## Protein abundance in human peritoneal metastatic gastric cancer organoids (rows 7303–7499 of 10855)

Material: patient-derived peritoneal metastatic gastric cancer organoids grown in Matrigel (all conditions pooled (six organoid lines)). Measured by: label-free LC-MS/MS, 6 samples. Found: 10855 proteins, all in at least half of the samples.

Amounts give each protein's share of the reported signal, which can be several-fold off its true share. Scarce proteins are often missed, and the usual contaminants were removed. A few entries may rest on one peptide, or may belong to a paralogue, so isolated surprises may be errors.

SI (Sucrase-isomaltase, intestinal) [P14410]: 8.1 ppm, seen in 4 of 6; UVRAG (UV radiation resistance-associated gene protein) [Q9P2Y5]: 8.1 ppm; NEU2 (Sialidase-2) [Q9Y3R4]: 8.1 ppm; COMMD7 (COMM domain-containing protein 7) [Q86VX2]: 8.1 ppm; BCL9L (B-cell CLL/lymphoma 9-like protein) [Q86UU0]: 8.1 ppm; XPR1 (Solute carrier family 53 member 1) [Q9UBH6]: 8.1 ppm; OTOP3 (Proton channel OTOP3) [Q7RTS5]: 8.1 ppm, seen in 3 of 6; NOSTRIN (Nostrin) [Q8IVI9]: 8.1 ppm; MTHFSD (Methenyltetrahydrofolate synthase domain-containing protein) [Q2M296]: 8.1 ppm; TTPAL (Alpha-tocopherol transfer protein-like) [Q9BTX7]: 8.1 ppm; RILPL1 (RILP-like protein 1) [Q5EBL4]: 8.1 ppm; THSD4 (Thrombospondin type-1 domain-containing protein 4) [Q6ZMP0]: 8.1 ppm; FAM76B (Protein FAM76B) [Q5HYJ3]: 8.1 ppm; AGAP2 (Arf-GAP with GTPase, ANK repeat and PH domain-containing protein 2) [Q99490]: 8.1 ppm, seen in 5 of 6; PAAT (ATPase PAAT) [Q9H8K7]: 8.1 ppm; SERINC3 (Serine incorporator 3) [Q13530]: 8 ppm; ENGASE (Cytosolic endo-beta-N-acetylglucosaminidase) [Q8NFI3]: 8 ppm; MTRF1L (Peptide chain release factor 1-like, mitochondrial) [Q9UGC7]: 8 ppm; MFSD9 (Major facilitator superfamily domain-containing protein 9) [Q8NBP5]: 8 ppm; ATP2C2 (Calcium-transporting ATPase type 2C member 2) [O75185]: 8 ppm; EPSTI1 (Epithelial-stromal interaction protein 1) [Q96J88]: 8 ppm, seen in 5 of 6; MARCHF6 (E3 ubiquitin-protein ligase MARCHF6) [O60337]: 8 ppm; TMCO3 (Transmembrane and coiled-coil domain-containing protein 3) [Q6UWJ1]: 8 ppm; HPS3 (BLOC-2 complex member HPS3) [Q969F9]: 8 ppm; LENG1 (Leukocyte receptor cluster member 1) [Q96BZ8]: 8 ppm; NEK3 (Serine/threonine-protein kinase Nek3) [P51956]: 8 ppm.
RP9 (Retinitis pigmentosa 9 protein) [Q8TA86]: 8 ppm; APLF (Aprataxin and PNK-like factor) [Q8IW19]: 8 ppm; DDHD1 (Phospholipase DDHD1) [Q8NEL9]: 8 ppm; PDCD7 (Programmed cell death protein 7) [Q8N8D1]: 8 ppm; PUSL1 (tRNA pseudouridine synthase-like 1) [Q8N0Z8]: 8 ppm; GORAB (RAB6-interacting golgin) [Q5T7V8]: 8 ppm; KANK1 (KN motif and ankyrin repeat domain-containing protein 1) [Q14678]: 8 ppm; CENPM (Centromere protein M) [Q9NSP4]: 8 ppm, seen in 5 of 6; BAP1 (Ubiquitin carboxyl-terminal hydrolase BAP1) [Q92560]: 8 ppm; HIGD1A (HIG1 domain family member 1A, mitochondrial) [Q9Y241]: 8 ppm; DPYD (Dihydropyrimidine dehydrogenase [NADP(+)]) [Q12882]: 8 ppm, seen in 5 of 6; FAM98C (Protein FAM98C) [Q17RN3]: 8 ppm; EPB41L3 (Band 4.1-like protein 3) [Q9Y2J2]: 8 ppm; CCNT2 (Cyclin-T2) [O60583]: 8 ppm; PRDM16 (Histone-lysine N-methyltransferase PRDM16) [Q9HAZ2]: 8 ppm, seen in 5 of 6; CAVIN1 (Caveolae-associated protein 1) [Q6NZI2]: 8 ppm; CBX6 (Chromobox protein homolog 6) [O95503]: 8 ppm, seen in 5 of 6; MYZAP (Myocardial zonula adherens protein) [P0CAP1]: 8 ppm, seen in 5 of 6; THTPA (Thiamine-triphosphatase) [Q9BU02]: 7.9 ppm; MALT1 (Mucosa-associated lymphoid tissue lymphoma translocation protein 1) [Q9UDY8]: 7.9 ppm; TSEN2 (tRNA-splicing endonuclease subunit Sen2) [Q8NCE0]: 7.9 ppm; PRX (Periaxin) [Q9BXM0]: 7.9 ppm; SAA4 (Serum amyloid A-4 protein) [P35542]: 7.9 ppm, seen in 4 of 6; SHBG (Sex hormone-binding globulin) [P04278]: 7.9 ppm; WDR91 (WD repeat-containing protein 91) [A4D1P6]: 7.9 ppm; CAMKK2 (Calcium/calmodulin-dependent protein kinase kinase 2) [Q96RR4]: 7.9 ppm.
N4BP1 (NEDD4-binding protein 1) [O75113]: 7.9 ppm; SH3TC2 (SH3 domain and tetratricopeptide repeat-containing protein 2) [Q8TF17]: 7.9 ppm; RUNX1 (Runt-related transcription factor 1) [Q01196]: 7.9 ppm, seen in 5 of 6; H2BC12L (Histone H2B type F-S) [P57053]: 7.9 ppm; MUC20 (Mucin-20) [Q8N307]: 7.9 ppm, seen in 5 of 6; ARL14EP (ARL14 effector protein) [Q8N8R7]: 7.9 ppm; NUS1 (Dehydrodolichyl diphosphate synthase complex subunit NUS1) [Q96E22]: 7.9 ppm; R3HDM4 (R3H domain-containing protein 4) [Q96D70]: 7.9 ppm; HERC5 (E3 ISG15--protein ligase HERC5) [Q9UII4]: 7.9 ppm, seen in 4 of 6; TMEM86A (Lysoplasmalogenase TMEM86A) [Q8N2M4]: 7.9 ppm, seen in 4 of 6; TMEM50A (Transmembrane protein 50A) [O95807]: 7.9 ppm; MAST2 (Microtubule-associated serine/threonine-protein kinase 2) [Q6P0Q8]: 7.9 ppm; GRAMD1A (Protein Aster-A) [Q96CP6]: 7.9 ppm, seen in 5 of 6; P3H2 (Prolyl 3-hydroxylase 2) [Q8IVL5]: 7.9 ppm; ACY3 (N-acyl-aromatic-L-amino acid amidohydrolase (carboxylate-forming)) [Q96HD9]: 7.9 ppm; SLC38A7 (Sodium-coupled neutral amino acid transporter 7) [Q9NVC3]: 7.9 ppm; ZDHHC8 (Palmitoyltransferase ZDHHC8) [Q9ULC8]: 7.9 ppm; RBP2 (Retinol-binding protein 2) [P50120]: 7.9 ppm, seen in 4 of 6; PRR14L (Protein PRR14L) [Q5THK1]: 7.9 ppm; USP30 (Ubiquitin carboxyl-terminal hydrolase 30) [Q70CQ3]: 7.9 ppm; PTPN14 (Tyrosine-protein phosphatase non-receptor type 14) [Q15678]: 7.9 ppm; SESN2 (Sestrin-2) [P58004]: 7.9 ppm; IFT22 (Intraflagellar transport protein 22 homolog) [Q9H7X7]: 7.9 ppm; ITGA5 (Integrin alpha-5) [P08648]: 7.9 ppm, seen in 3 of 6; GRK6 (G protein-coupled receptor kinase 6) [P43250]: 7.9 ppm; CCDC117 (Coiled-coil domain-containing protein 117) [Q8IWD4]: 7.9 ppm.
C7orf25 (UPF0415 protein C7orf25) [Q9BPX7]: 7.9 ppm; PRR14 (Proline-rich protein 14) [Q9BWN1]: 7.9 ppm; ITPRIP (Inositol 1,4,5-trisphosphate receptor-interacting protein) [Q8IWB1]: 7.8 ppm, seen in 5 of 6; SUV39H1 (Histone-lysine N-methyltransferase SUV39H1) [O43463]: 7.8 ppm, seen in 4 of 6; GSTM2 (Glutathione S-transferase Mu 2) [P28161]: 7.8 ppm; ERCC6: 7.8 ppm; ZNF555 (Zinc finger protein 555) [Q8NEP9]: 7.8 ppm, seen in 5 of 6; LRRC8D (Volume-regulated anion channel subunit LRRC8D) [Q7L1W4]: 7.8 ppm; ALS2CL (ALS2 C-terminal-like protein) [Q60I27]: 7.8 ppm; ADA (Adenosine deaminase) [P00813]: 7.8 ppm; MYT1L (Myelin transcription factor 1-like protein) [Q9UL68]: 7.8 ppm; ZNF768 (Zinc finger protein 768) [Q9H5H4]: 7.8 ppm; BMP1 (Bone morphogenetic protein 1) [P13497]: 7.8 ppm; UNC79 (Protein unc-79 homolog) [Q9P2D8]: 7.8 ppm, seen in 5 of 6; BLZF1 (Golgin-45) [Q9H2G9]: 7.8 ppm; C1RL (Complement C1r subcomponent-like protein) [Q9NZP8]: 7.8 ppm; PLEKHG1 (Pleckstrin homology domain-containing family G member 1) [Q9ULL1]: 7.8 ppm, seen in 4 of 6; NLRC3 (NLR family CARD domain-containing protein 3) [Q7RTR2]: 7.8 ppm, seen in 5 of 6; PXK (PX domain-containing protein kinase-like protein) [Q7Z7A4]: 7.8 ppm; DUSP4 (Dual specificity protein phosphatase 4) [Q13115]: 7.8 ppm, seen in 5 of 6; RHBDD3 (Rhomboid domain-containing protein 3) [Q9Y3P4]: 7.8 ppm; NFIL3 (Nuclear factor interleukin-3-regulated protein) [Q16649]: 7.8 ppm; FAM76A (Protein FAM76A) [Q8TAV0]: 7.8 ppm; P3H3 (Prolyl 3-hydroxylase 3) [Q8IVL6]: 7.8 ppm, seen in 5 of 6; MX2 (Interferon-induced GTP-binding protein Mx2) [P20592]: 7.8 ppm, seen in 5 of 6; JADE3 (Protein Jade-3) [Q92613]: 7.8 ppm.
MPPE1 (Metallophosphoesterase 1) [Q53F39]: 7.8 ppm; ZSWIM8 (Zinc finger SWIM domain-containing protein 8) [A7E2V4]: 7.8 ppm; PIGQ (Phosphatidylinositol N-acetylglucosaminyltransferase subunit Q) [Q9BRB3]: 7.8 ppm; TRIM31 (E3 ubiquitin-protein ligase TRIM31) [Q9BZY9]: 7.8 ppm; SIK3 (Serine/threonine-protein kinase SIK3) [Q9Y2K2]: 7.8 ppm; FAR2 (Fatty acyl-CoA reductase 2) [Q96K12]: 7.8 ppm, seen in 5 of 6; CSRP2 (Cysteine and glycine-rich protein 2) [Q16527]: 7.8 ppm; ARHGEF28 (Rho guanine nucleotide exchange factor 28) [Q8N1W1]: 7.8 ppm; FAM89A (Protein FAM89A) [Q96GI7]: 7.8 ppm; NAT14 (Probable N-acetyltransferase 14) [Q8WUY8]: 7.8 ppm; TBCEL (Tubulin-specific chaperone cofactor E-like protein) [Q5QJ74]: 7.8 ppm; TMEM184A (Transmembrane protein 184A) [Q6ZMB5]: 7.7 ppm; CDK18 (Cyclin-dependent kinase 18) [Q07002]: 7.7 ppm; KLHL22 (Kelch-like protein 22) [Q53GT1]: 7.7 ppm; FAM241B (Protein FAM241B) [Q96D05]: 7.7 ppm; RAB3A (Ras-related protein Rab-3A) [P20336]: 7.7 ppm; CCT6B (T-complex protein 1 subunit zeta-2) [Q92526]: 7.7 ppm; RMND5A (E3 ubiquitin-protein transferase RMND5A) [Q9H871]: 7.7 ppm; C15orf61 (Uncharacterized protein C15orf61) [A6NNL5]: 7.7 ppm; EVL (Ena/VASP-like protein) [Q9UI08]: 7.7 ppm; ARL2BP (ADP-ribosylation factor-like protein 2-binding protein) [Q9Y2Y0]: 7.7 ppm; CRY1 (Cryptochrome-1) [Q16526]: 7.7 ppm; NEURL4 (Neuralized-like protein 4) [Q96JN8]: 7.7 ppm; BMP4 (Bone morphogenetic protein 4) [P12644]: 7.7 ppm; UQCC6 (Ubiquinol-cytochrome c reductase complex assembly factor 6) [Q69YU5]: 7.7 ppm; SPTLC3 (Serine palmitoyltransferase 3) [Q9NUV7]: 7.7 ppm, seen in 5 of 6.
ADAT3 (Probable inactive tRNA-specific adenosine deaminase-like protein 3) [Q96EY9]: 7.7 ppm; CHST14 (Carbohydrate sulfotransferase 14) [Q8NCH0]: 7.7 ppm; VAMP4 (Vesicle-associated membrane protein 4) [O75379]: 7.7 ppm; KCTD3 (BTB/POZ domain-containing protein KCTD3) [Q9Y597]: 7.7 ppm; MT-CO1 (Cytochrome c oxidase subunit 1) [P00395]: 7.7 ppm; MAP3K5 (Mitogen-activated protein kinase kinase kinase 5) [Q99683]: 7.7 ppm; ZNF33A (Zinc finger protein 33A) [Q06730]: 7.7 ppm, seen in 5 of 6; PTAR1 (Protein prenyltransferase alpha subunit repeat-containing protein 1) [Q7Z6K3]: 7.7 ppm; ETFRF1 (Electron transfer flavoprotein regulatory factor 1) [Q6IPR1]: 7.7 ppm; GRM8 (Metabotropic glutamate receptor 8) [O00222]: 7.7 ppm, seen in 4 of 6; NEDD9 (Enhancer of filamentation 1) [Q14511]: 7.7 ppm; TADA2B (Transcriptional adapter 2-beta) [Q86TJ2]: 7.7 ppm; RCBTB2 (RCC1 and BTB domain-containing protein 2) [O95199]: 7.7 ppm, seen in 4 of 6; CHSY1 (Chondroitin sulfate synthase 1) [Q86X52]: 7.7 ppm; PIP5K1B (Phosphatidylinositol 4-phosphate 5-kinase type-1 beta) [O14986]: 7.7 ppm; NEK1 (Serine/threonine-protein kinase Nek1) [Q96PY6]: 7.7 ppm; PLAC8 (Placenta-specific gene 8 protein) [Q9NZF1]: 7.7 ppm, seen in 3 of 6; F11 (Coagulation factor XI) [P03951]: 7.7 ppm, seen in 5 of 6; FOXJ3 (Forkhead box protein J3) [Q9UPW0]: 7.7 ppm; PCDH7 (Protocadherin-7) [O60245]: 7.6 ppm, seen in 4 of 6; CYP2J2 (Cytochrome P450 2J2) [P51589]: 7.6 ppm; PLCB4 (1-phosphatidylinositol 4,5-bisphosphate phosphodiesterase beta-4) [Q15147]: 7.6 ppm, seen in 5 of 6; DCLRE1C (Protein artemis) [Q96SD1]: 7.6 ppm; PPP1R16A (Protein phosphatase 1 regulatory subunit 16A) [Q96I34]: 7.6 ppm; FBXL4 (F-box/LRR-repeat protein 4) [Q9UKA2]: 7.6 ppm; LMBRD2 (G-protein coupled receptor-associated protein LMBRD2) [Q68DH5]: 7.6 ppm.
ATXN1L (Ataxin-1-like) [P0C7T5]: 7.6 ppm; CRYBG3 (Very large A-kinase anchor protein) [Q68DQ2]: 7.6 ppm; KAT14 (Cysteine-rich protein 2-binding protein) [Q9H8E8]: 7.6 ppm; ALDH8A1 (2-aminomuconic semialdehyde dehydrogenase) [Q9H2A2]: 7.6 ppm; SEC14L1 (SEC14-like protein 1) [Q92503]: 7.6 ppm; RUFY2 (RUN and FYVE domain-containing protein 2) [Q8WXA3]: 7.6 ppm; IFT74 (Intraflagellar transport protein 74 homolog) [Q96LB3]: 7.6 ppm; PDE2A (cGMP-dependent 3',5'-cyclic phosphodiesterase) [O00408]: 7.6 ppm; BCAT1 (Branched-chain-amino-acid aminotransferase, cytosolic) [P54687]: 7.6 ppm, seen in 3 of 6; ZHX2 (Zinc fingers and homeoboxes protein 2) [Q9Y6X8]: 7.6 ppm; FKBP1B (Peptidyl-prolyl cis-trans isomerase FKBP1B) [P68106]: 7.6 ppm; ITGB2 (Integrin beta-2) [P05107]: 7.6 ppm, seen in 5 of 6; TAF9B (Transcription initiation factor TFIID subunit 9B) [Q9HBM6]: 7.6 ppm; ABL1 (Tyrosine-protein kinase ABL1) [P00519]: 7.6 ppm; ZWINT (Outer kinetochore KNL1 complex subunit ZWINT) [O95229]: 7.6 ppm; ATN1 (Atrophin-1) [P54259]: 7.6 ppm; ACTN2 (Alpha-actinin-2) [P35609]: 7.6 ppm, seen in 5 of 6; CALD1 (Caldesmon) [Q05682]: 7.6 ppm; KDM2B (Lysine-specific demethylase 2B) [Q8NHM5]: 7.6 ppm; WDFY3 (WD repeat and FYVE domain-containing protein 3) [Q8IZQ1]: 7.6 ppm; ENTPD2 (Ectonucleoside triphosphate diphosphohydrolase 2) [Q9Y5L3]: 7.6 ppm; ASF1A (Histone chaperone ASF1A) [Q9Y294]: 7.6 ppm; DOK4 (Docking protein 4) [Q8TEW6]: 7.6 ppm, seen in 5 of 6; CENPQ (Centromere protein Q) [Q7L2Z9]: 7.6 ppm; EIF4EBP1 (Eukaryotic translation initiation factor 4E-binding protein 1) [Q13541]: 7.6 ppm; USP40 (Ubiquitin carboxyl-terminal hydrolase 40) [Q9NVE5]: 7.6 ppm.
C6orf136 (Uncharacterized protein C6orf136) [Q5SQH8]: 7.6 ppm; CAMKMT (Calmodulin-lysine N-methyltransferase) [Q7Z624]: 7.6 ppm; RBL1 (Retinoblastoma-like protein 1) [P28749]: 7.6 ppm, seen in 5 of 6; RPGRIP1L (Protein fantom) [Q68CZ1]: 7.6 ppm, seen in 5 of 6; RNPC3 (RNA-binding region-containing protein 3) [Q96LT9]: 7.6 ppm; TTL (Tubulin--tyrosine ligase) [Q8NG68]: 7.6 ppm, seen in 5 of 6; VAMP2 (Vesicle-associated membrane protein 2) [P63027]: 7.6 ppm; B3GNT9 (UDP-GlcNAc:betaGal beta-1,3-N-acetylglucosaminyltransferase 9) [Q6UX72]: 7.6 ppm, seen in 5 of 6; TRPS1 (Zinc finger transcription factor Trps1) [Q9UHF7]: 7.5 ppm, seen in 4 of 6; ADCY6 (Adenylate cyclase type 6) [O43306]: 7.5 ppm; ABTB2 (Ankyrin repeat and BTB/POZ domain-containing protein 2) [Q8N961]: 7.5 ppm, seen in 5 of 6; SMCR8 (Guanine nucleotide exchange protein SMCR8) [Q8TEV9]: 7.5 ppm; RYR2 (Ryanodine receptor 2) [Q92736]: 7.5 ppm; ERN1 (Serine/threonine-protein kinase/endoribonuclease IRE1) [O75460]: 7.5 ppm; FIG4 (Polyphosphoinositide phosphatase) [Q92562]: 7.5 ppm.